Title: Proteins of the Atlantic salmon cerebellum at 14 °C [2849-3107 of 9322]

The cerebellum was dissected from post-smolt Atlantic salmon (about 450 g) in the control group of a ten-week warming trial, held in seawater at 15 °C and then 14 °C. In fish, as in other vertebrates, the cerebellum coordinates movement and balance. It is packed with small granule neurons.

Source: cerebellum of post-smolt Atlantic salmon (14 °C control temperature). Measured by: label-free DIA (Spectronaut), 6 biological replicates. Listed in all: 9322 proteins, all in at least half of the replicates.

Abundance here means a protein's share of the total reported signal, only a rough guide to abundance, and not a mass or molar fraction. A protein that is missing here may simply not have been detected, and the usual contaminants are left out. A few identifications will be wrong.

LOC106561717 (Tyrosine-protein kinase): 32 ppm; LOC106601002 (Protein phosphatase 1 regulatory subunit 1B-like): 32 ppm; LOC106569837 (non-specific serine/threonine protein kinase): 31 ppm; oxr1 (Oxidation resistance protein 1 isoform X1): 31 ppm; prkar2b (cAMP-dependent protein kinase type II-beta regulatory subunit): 31 ppm; LOC106612372 (Rho GTPase-activating protein 35-like): 31 ppm; LOC106608937 (Chromatin complexes subunit BAP18-like isoform X1): 31 ppm; LOC106565545 (Protein kinase C): 31 ppm; wipi1 (WD repeat domain phosphoinositide-interacting protein 1 isoform X1): 31 ppm; LOC106599100 (Nucleoprotein TPR): 31 ppm; LOC106564180 (Small G protein signaling modulator 1-like isoform X1): 31 ppm; LOC106564536 (RNA-binding protein Luc7-like 2): 31 ppm; LOC106607244 (Phosphoinositide phospholipase C): 31 ppm; LOC106593546 (Periphilin-1-like): 31 ppm; dolpp1 (Dolichyldiphosphatase): 31 ppm; TMM33 (Transmembrane protein 33): 31 ppm; rps8 (40S ribosomal protein S8): 31 ppm.
apip (Methylthioribulose-1-phosphate dehydratase): 31 ppm; LOC106604950 (Stress-70 protein, mitochondrial): 31 ppm; LOC106582025 (Rho guanine nucleotide exchange factor 7-like isoform X2): 31 ppm; LOC106613613 (Lipid phosphate phosphatase-related protein type 3-like): 31 ppm; LOC106601482 (Protein shisa-6 homolog isoform X1): 31 ppm; LOC106609072 (Sodium/potassium/calcium exchanger 2-like isoform X1): 31 ppm; ppp2r5d (Serine/threonine protein phosphatase 2A regulatory subunit): 31 ppm; LOC106582878 (Host cell factor 1-like isoform X1): 31 ppm; gdh3.1 (glutamate dehydrogenase): 31 ppm; stam (Signal transducing adapter molecule 1): 31 ppm; LOC106579852 (Long-chain-fatty-acid--CoA ligase): 31 ppm; LOC106600268 (Relaxin-3-like): 31 ppm, detected in 5 of 6; LOC106609894 (DNA-directed RNA polymerase II subunit 1-like): 31 ppm; LOC106587244 (Tight junction protein ZO-1-like isoform X1): 31 ppm; GLPK3 (glycerol kinase): 31 ppm; camk4 (Calcium/calmodulin-dependent protein kinase type IV): 31 ppm; LOC106605985 (E3 ubiquitin-protein ligase TRIM39-like isoform X1): 31 ppm.
LOC106566692 (Charged multivesicular body protein 4b-like): 31 ppm; ubr4 (E3 ubiquitin-protein ligase UBR4): 31 ppm; LOC106609940 (Protein FRG1-like): 31 ppm; LOC106607248 (Gamma-adducin-like isoform X1): 31 ppm; LOC106591099 (Uncharacterized protein LOC106591099 isoform X1): 31 ppm; PSME3 (Proteasome activator complex subunit 3): 31 ppm; LOC106569690 (Calcium-binding mitochondrial carrier protein SCaMC-1-like): 31 ppm; LOC106583415 (Neuroendocrine convertase 1): 31 ppm; dbnl (Drebrin-like protein isoform X1): 31 ppm; LOC106607285 (DnaJ homolog subfamily C member 7-like isoform X1): 31 ppm; LOC106590342 (Band 4.1-like protein 3 isoform X1): 31 ppm; rpl38 (60S ribosomal protein L38): 31 ppm; LOC106572119 (Syntenin-1-like): 31 ppm; scfd1 (Sec1 family domain-containing protein 1): 31 ppm; GNAI2 (Guanine nucleotide-binding protein G(I) subunit alpha-2-like): 31 ppm; CSN6 (COP9 signalosome complex subunit 6): 31 ppm; rcan3 (Calcipressin-3 isoform X1): 31 ppm.
dlg2 (Disks large homolog 2 isoform X1): 31 ppm; MEMO1 (Protein MEMO1): 31 ppm; LOC106575289 (Neuronal membrane glycoprotein M6-b-like isoform X1): 31 ppm; LOC106572974 (CaM kinase-like vesicle-associated protein): 31 ppm; SCMC1 (Calcium-binding mitochondrial carrier protein SCaMC-1): 31 ppm; fam107a (Protein FAM107A isoform X1): 31 ppm; LOC100380756 (Carboxylic ester hydrolase): 31 ppm; LOC106590683 (Uncharacterized protein LOC106590683): 31 ppm; klc1 (Kinesin light chain): 31 ppm; LOC106608952 (Mannose-P-dolichol utilization defect 1 protein homolog): 31 ppm; pmpcb (Mitochondrial-processing peptidase subunit beta): 31 ppm; LOC106602387 (Scrapie-responsive protein 1-like): 31 ppm; MARE3 (Microtubule-associated protein RP/EB family member 3): 31 ppm; LOC106565671 (AMP deaminase): 31 ppm; DENR (Density-regulated protein): 31 ppm; NDUB2 (NADH dehydrogenase [ubiquinone] 1 beta subcomplex subunit 2, mitochondrial): 31 ppm; rbm25 (RNA-binding protein 25 isoform X1): 31 ppm.
DAD1 (Dolichyl-diphosphooligosaccharide--protein glycosyltransferase subunit DAD1): 31 ppm; LOC106560291 (Growth hormone-inducible transmembrane protein-like): 31 ppm; STAR5 (StAR-related lipid transfer protein 5): 31 ppm; mblac1 (Metallo-beta-lactamase domain-containing protein 1): 31 ppm; MCAT (Mitochondrial carnitine/acylcarnitine carrier protein): 31 ppm; LOC106570631 (Programmed cell death 6-interacting protein-like): 30 ppm; TAF7 (Transcription initiation factor TFIID subunit 7): 30 ppm, detected in 5 of 6; SNRPA (U1 small nuclear ribonucleoprotein A): 30 ppm; LOC100380647 (Guanine nucleotide-binding protein G(I) subunit alpha-1): 30 ppm; LEG9 (Galectin): 30 ppm; atp2a2 (Calcium-transporting ATPase): 30 ppm; zbtb18 (Zinc finger and BTB domain-containing protein 18 isoform X1): 30 ppm; LOC106603506 (Nesprin-1-like isoform X1): 30 ppm; LOC106579938 (Malectin-like): 30 ppm; ktn1 (Kinectin isoform X1): 30 ppm; LOC106563217 (Protein KIAA1045 homolog isoform X1): 30 ppm; LOC106609479 (Sm protein F): 30 ppm.
MT-ND5 (NADH-ubiquinone oxidoreductase chain 5): 30 ppm; LOC106581666 (Collagen alpha-3(VI) chain-like isoform X1): 30 ppm; mtif2 (Translation initiation factor IF-2, mitochondrial): 30 ppm; LOC106601009 (Disintegrin and metalloproteinase domain-containing protein 11-like isoform X1): 30 ppm; LOC106565256 (aminoacyl-tRNA hydrolase): 30 ppm; LOC106572516 (Transcription factor CP2 isoform X1): 30 ppm; LOC106613507 (protein-tyrosine-phosphatase): 30 ppm; LOC106570415 (Protein NDRG1-like isoform X2): 30 ppm; eif3h (Eukaryotic translation initiation factor 3 subunit H): 30 ppm; DHR12 (Dehydrogenase/reductase SDR family member 12): 30 ppm; scp2 (Sterol carrier protein 2): 30 ppm; LOC106576312 (Protein phosphatase 1 regulatory subunit 12A-like isoform X1): 30 ppm; LOC106606967 (Rho GDP-dissociation inhibitor 1-like isoform X2): 30 ppm; LOC106608255 (ER membrane protein complex subunit 7): 30 ppm; RL23 (60S ribosomal protein L23): 30 ppm; LOC106579890 (GTPase-activating protein and VPS9 domain-containing protein 1-like isoform X1): 30 ppm; cbwd3 (COBW domain-containing protein 3 isoform X1): 30 ppm.
RDH12 (Retinol dehydrogenase 12): 30 ppm; rab5a1 (Member RAS oncogene family): 30 ppm; LOC106580344 (U4/U6.U5 tri-snRNP-associated protein 2-like): 30 ppm; lyrm4a (LYR motif-containing protein 4A): 30 ppm; iba57 (Transferase CAF17, mitochondrial): 30 ppm; LOC106579212 (Uncharacterized protein si:ch211-183d21.1): 30 ppm; LOC106578452 (Protein-serine/threonine kinase): 30 ppm; clptm1 (Cleft lip and palate transmembrane protein 1): 30 ppm; LOC106593403 (Contactin-1-like): 30 ppm; LOC106582306 (Signal transducing adapter molecule 2-like): 30 ppm; LOC106613121 (Long-chain-fatty-acid--CoA ligase 3-like): 30 ppm; ykt6 (Synaptobrevin homolog YKT6 isoform X1): 30 ppm; LOC106585163 (Polyadenylate-binding protein-interacting protein 1-like): 30 ppm; gsh1 (Glutamate--cysteine ligase): 30 ppm; LOC106564681 (Myosin-10-like isoform X1): 30 ppm; LOC106579229 (BTB/POZ domain-containing protein KCTD5-like isoform X1): 30 ppm; LOC106567112 (Tyrosine-protein kinase): 30 ppm.
LOC106579370 (Protein phosphatase 1 regulatory subunit 1B-like): 30 ppm; ATPG (ATP synthase subunit gamma): 30 ppm; LOC106611593 (TBC1 domain family member 9B-like isoform X1): 30 ppm; PDLI1 (PDZ and LIM domain protein 1): 30 ppm; LOC106565433 (Leucine-rich repeat flightless-interacting protein 1-like isoform X1): 30 ppm; LOC106580095 (Nucleoside diphosphate-linked moiety X motif 17): 30 ppm; LOC106571204 (Serine/threonine protein phosphatase 2A regulatory subunit): 30 ppm; LOC106588671 (DNA topoisomerase 2): 30 ppm; lrrc2 (Leucine rich repeat containing 40): 30 ppm; LOC106593938 (Glycine-rich cell wall structural protein 1.0-like isoform X1): 30 ppm; LOC106571444 (CAD protein): 30 ppm; LOC106606461 (cAMP-dependent protein kinase type I-beta regulatory subunit-like): 30 ppm; LOC106593434 (Forkhead box protein K1-like): 30 ppm; LOC106564118 (THUMP domain-containing protein 1-like): 30 ppm; LOC106582842 (Protein argonaute-3): 30 ppm; LOC106565729 (Neural cell adhesion molecule L1-like protein isoform X1): 30 ppm; DHRS1 (Dehydrogenase/reductase SDR family member 1): 30 ppm.
LOC106585102 (AP-3 complex subunit mu-2): 30 ppm; LOC106607915 (40S ribosomal protein S17): 30 ppm; ACPM (Acyl carrier protein): 30 ppm; LOC106601715 (ATP-dependent Clp protease proteolytic subunit): 30 ppm; LOC106571944 (RNA helicase): 30 ppm; LOC100380699 (Pre-mRNA-processing-splicing factor 8): 30 ppm; mtus2 (Microtubule-associated tumor suppressor candidate 2): 30 ppm; snx19 (Sorting nexin-19 isoform X1): 30 ppm; CMTD1 (Catechol O-methyltransferase domain-containing protein 1): 30 ppm; LOC106589328 (Vesicle transport through interaction with t-SNAREs homolog 1A-like isoform X1): 30 ppm; uba3 (NEDD8-activating enzyme E1 catalytic subunit): 30 ppm; LOC106573751 (N-terminal EF-hand calcium-binding protein 2-like isoform X1): 30 ppm; BRK1 (Probable protein BRICK1): 30 ppm; TSNAX (Translin-associated protein X): 30 ppm; LOC106577511 (Apolipoprotein C-I-like): 30 ppm; LOC106565399 (Engulfment and cell motility protein 2-like isoform X1): 30 ppm; rae1 (mRNA export factor isoform X1): 30 ppm.
LOC106580606 (AP complex subunit sigma): 30 ppm; COX17 (Cytochrome c oxidase copper chaperone): 30 ppm, detected in 5 of 6; trappc2l (Trafficking protein particle complex subunit 2-like protein): 30 ppm; LOC106579185 (Myosin phosphatase Rho-interacting protein isoform X5): 30 ppm; LOC106602744 (Tripartite motif-containing protein 2 isoform X1): 30 ppm; WDR61 (WD repeat-containing protein 61): 30 ppm; LOC106583443 (Inter-alpha-trypsin inhibitor heavy chain H3-like isoform X1): 30 ppm; LOC106599254 (Rho GTPase-activating protein 21-like isoform X1): 30 ppm; LOC106610994 (Charged multivesicular body protein 3): 30 ppm; LOC106581042 (Vacuolar protein sorting-associated protein 53 homolog): 29 ppm; ALDOB (Fructose-bisphosphate aldolase): 29 ppm; LOC106566970 (Eukaryotic translation initiation factor 4B-like isoform X1): 29 ppm; SEPT2 (Septin): 29 ppm; alat2 (alanine transaminase): 29 ppm; LOC106582941 (Calcium-dependent secretion activator 1-like): 29 ppm; LOC106608275 (Zinc finger CCCH domain-containing protein 14): 29 ppm; LOC106567181 (Diacylglycerol kinase): 29 ppm.
CSN3 (COP9 signalosome complex subunit 3): 29 ppm; VIAAT (Vesicular inhibitory amino acid transporter): 29 ppm; LOC106583462 (Transforming protein RhoA-like): 29 ppm; LOC106579709 (Abl interactor 1-like isoform X1): 29 ppm; TIM13 (Mitochondrial import inner membrane translocase subunit): 29 ppm; LOC106576070 (Non-muscle caldesmon-like isoform X1): 29 ppm; LOC106602830 (Protein NipSnap homolog 2-like): 29 ppm; LOC106567001 (Sodium channel protein): 29 ppm; LOC106604227 (Glucosamine-6-phosphate isomerase): 29 ppm; LOC106582930 (Serine/arginine-rich splicing factor 10-like): 29 ppm; LIN7B (Protein lin-7 homolog): 29 ppm; LOC106600149 (Phosphatidylinositol 4-phosphate 5-kinase type-1 gamma-like isoform X1): 29 ppm; LOC106608596 (Ubiquitin thioesterase): 29 ppm; LOC106568343 (Calcium/calmodulin-dependent protein kinase type IV-like): 29 ppm; eno4 (Enolase 4): 29 ppm; lrrc47 (Leucine-rich repeat-containing protein 47): 29 ppm; LOC106573449 (Protein piccolo-like isoform X1): 29 ppm.
LOC106593828 (Translocation protein SEC63 homolog isoform X1): 29 ppm; LOC106583441 (Protein bassoon-like isoform X1): 29 ppm; LOC106605818 (Epsin-1-like): 29 ppm; LOC106587557 (threonine--tRNA ligase): 29 ppm; LOC106591555 (Exportin-1-like): 29 ppm; LOC106597319 (Serine/threonine-protein kinase PRP4 homolog): 29 ppm; TMM93 (ER membrane protein complex subunit 6): 29 ppm; LOC106563122 (Dihydropyrimidinase-related protein 2-like): 29 ppm; LOC106599145 (Uncharacterized protein isoform X1): 29 ppm; fat2 (Protocadherin Fat 2): 29 ppm; RL6 (60S ribosomal protein L6): 29 ppm; LOC106611847 (Protocadherin alpha-8-like): 29 ppm; LOC106613135 (receptor protein-tyrosine kinase): 29 ppm; LOC106586370 (MOB-like protein phocein isoform X3): 29 ppm; man2c1 (alpha-mannosidase): 29 ppm; stx12 (Syntaxin-12 isoform X2): 29 ppm; LOC106561949 (Diacylglycerol kinase): 29 ppm.
LOC106561783 (ATP-dependent Clp protease ATP-binding subunit clpX-like, mitochondrial isoform X1): 29 ppm; LOC106603476 (Membrane-associated progesterone receptor component 1-like): 29 ppm; LOC106603804 (Disks large homolog 2 isoform X1): 29 ppm; LOC106588372 (Nascent polypeptide-associated complex subunit alpha, muscle-specific form-like): 29 ppm; LOC101448018 (Eukaryotic translation initiation factor 5A): 29 ppm; LOC106584742 (Guanine nucleotide-binding protein subunit beta-5-like): 29 ppm; LOC106582566 (ATP-dependent 6-phosphofructokinase): 29 ppm; LOC106561978 (NEDD8-activating enzyme E1 regulatory subunit): 29 ppm; LOC106613246 (Programmed cell death protein 10-like): 29 ppm; LOC106583676 (Phosphorylated CTD-interacting factor 1-like): 29 ppm; LOC106586352 (Inactive phospholipase C-like protein 1): 29 ppm; LOC106560888 (Gigaxonin-like): 29 ppm; LOC106590573 (Nucleoporin p58/p45-like isoform X1): 29 ppm; LOC106565430 (Gelsolin): 29 ppm; LOC106604675 (Ankyrin repeat domain-containing protein 13D-like isoform X1): 29 ppm; LOC106566343 (Host cell factor 1-like isoform X1): 29 ppm; LOC106575216 (Growth/differentiation factor 8): 29 ppm.
LSM4 (U6 snRNA-associated Sm-like protein LSm4): 29 ppm; LOC106586313 (UBX domain-containing protein 4-like isoform X1): 29 ppm; sltm (SAFB-like transcription modulator): 29 ppm; LOC106604230 (Septin): 29 ppm; LOC106581054 (T-complex protein 1 subunit zeta-like): 29 ppm; LOC106569692 (Myomegalin-like): 29 ppm; LOC100380863 (SLIT-ROBO Rho GTPase-activating protein 3 isoform X1): 29 ppm; LOC100380671 (Atlastin-2 isoform X1): 29 ppm; LOC106580171 (Glutamate receptor): 29 ppm; LOC106578109 (Sodium/calcium exchanger 1-like): 29 ppm; SSRD (Translocon-associated protein subunit delta): 28 ppm; LOC106609054 (Phosphatidylinositol-binding clathrin assembly protein-like isoform X1): 28 ppm; LOC106584358 (Tetratricopeptide repeat protein 39C isoform X1): 28 ppm; LOC106613609 (Microtubule-associated protein 1B-like): 28 ppm; LOC106581235 (Dehydrogenase/reductase SDR family member 13-like isoform X2): 28 ppm; LOC106565993 (Nascent polypeptide-associated complex subunit alpha, muscle-specific form-like isoform X1): 28 ppm; LOC106573329 (ADP-ribosylation factor-like protein 1): 28 ppm.
LOC106606775 (Rap1 GTPase-GDP dissociation stimulator 1-like): 28 ppm; BROX (BRO1 domain-containing protein BROX): 28 ppm; LOC106565454 (Hamartin-like): 28 ppm; LOC106607221 (Glucosidase 2 subunit beta): 28 ppm; LOC106598792 (Alpha-2-HS-glycoprotein-like): 28 ppm; LOC106584329 (FAS-associated factor 1-like isoform X1): 28 ppm; LOC106574100 (Tumor protein p63-regulated gene 1-like protein): 28 ppm, detected in 5 of 6; HDDC3 (Guanosine-3',5'-bis(Diphosphate) 3'-pyrophosphohydrolase MESH1-like): 28 ppm; ITB1 (Integrin beta): 28 ppm; LOC106583718 (Coiled-coil domain-containing protein 51-like): 28 ppm; LOC100380859 (Anion exchange protein): 28 ppm; LOC106582758 (RNA-binding protein 6-like isoform X1): 28 ppm; LOC106578663 (Protein CDV3 homolog): 28 ppm; LOC106576989 (Stromal membrane-associated protein 1-like isoform X1): 28 ppm; LOC106610960 (Kinesin light chain): 28 ppm; zyx (Zyxin isoform X1): 28 ppm; LOC106590204 (Ras-related protein Ral-A isoform X1): 28 ppm.
FABPH (Fatty acid-binding protein, heart): 28 ppm; LOC106572915 (Transcription elongation factor): 28 ppm; LOC106562938 (MOB kinase activator 1B): 28 ppm; MBD3 (Methyl-CpG-binding domain protein 3): 28 ppm.